## Northern elephant seal plasma 60 minutes into a glucose tolerance test in late fasting

Blood plasma from late-fasting northern elephant seals was sampled 60 minutes after a glucose load given without GLP-1 and compared with the pre-test sample. Late in their natural fast these seals rely heavily on fat and ketone bodies and respond poorly to insulin.

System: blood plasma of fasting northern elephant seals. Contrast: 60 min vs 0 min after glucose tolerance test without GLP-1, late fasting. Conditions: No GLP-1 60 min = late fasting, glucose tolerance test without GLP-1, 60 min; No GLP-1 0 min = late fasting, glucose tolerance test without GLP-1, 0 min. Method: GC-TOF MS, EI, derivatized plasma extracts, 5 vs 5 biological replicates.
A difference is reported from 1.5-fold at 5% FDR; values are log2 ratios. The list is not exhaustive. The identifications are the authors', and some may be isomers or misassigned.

Of 141 compounds tested, 8 were higher and 4 lower in “No GLP-1 60 min” than in “No GLP-1 0 min”.

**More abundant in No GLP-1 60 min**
metabolite	log2 fold change	same direction in
Acetoacetic acid	+2.8	5/5
Maltose	+1.4	5/5
Sorbitol	+1.3	5/5
Methionine sulfoxide	+0.9	5/5
Phenylacetic acid	+0.9	5/5
4-Hydroxybutyric acid	+0.8	5/5
2-Hydroxyvaleric acid	+0.6	5/5
3-Hydroxybutyric acid	+0.6	5/5

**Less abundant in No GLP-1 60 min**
metabolite	log2 fold change	same direction in
Pyruvic acid	-2.8	5/5
Pyrophosphate	-1.0	5/5
Lactamide	-0.8	5/5
Succinic acid	-0.7	5/5

Both ketone bodies, acetoacetic acid and 3-hydroxybutyric acid, are higher an hour after the glucose load, while pyruvic acid is lower. A glucose load would normally be expected to suppress ketogenesis, so this pattern may reflect the reduced insulin action of late fasting. Sorbitol remains raised from the glucose given.